Bacillus subtilis gndA (6-phosphogluconate dehydrogenase, NADP(+)-dependent, decarboxylating) [P80859]

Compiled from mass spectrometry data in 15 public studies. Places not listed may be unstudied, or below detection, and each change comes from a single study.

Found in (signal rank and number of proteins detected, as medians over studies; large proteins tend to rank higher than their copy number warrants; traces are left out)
pellicle biofilm; rank 16 of 2500 (1 study)
spores and germinating cells; rank 37 of 1500 (1 study)
cultured cells; rank 70 of 1600 (9 studies, middle half 60 to 160)
spores; rank 85 of 1500 (2 studies, 48 to 120)

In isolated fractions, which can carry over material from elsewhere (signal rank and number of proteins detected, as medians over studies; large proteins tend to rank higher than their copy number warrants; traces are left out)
cultured cells, soluble fraction; rank 53 of 1700 (1 study)
cultured cells, cytosol; rank 59 of 930 (2 studies, 34 to 84)

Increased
3% ethanol (60 min) vs untreated, in Bacillus subtilis PY79 wild-type cells: 2.2-fold (n=3)
3% ethanol (60 min) vs untreated, in stressosome deletion strain, in Bacillus subtilis PY79 cells with clean deletion of rsbRA-rsbS and all other stressosome components: 1.8-fold (n=3)
3% ethanol (60 min) vs untreated, in rsbRA/rsbS stop-codon strain, in Bacillus subtilis PY79 cells with stop codons in rsbRA and rsbS and deletion of other stressosome components: 1.8-fold (n=3)
60 min at 54 °C vs before heat shock, ymcA deletion, in Bacillus subtilis cultures grown in LB medium at 37 °C: 1.6-fold (n=3)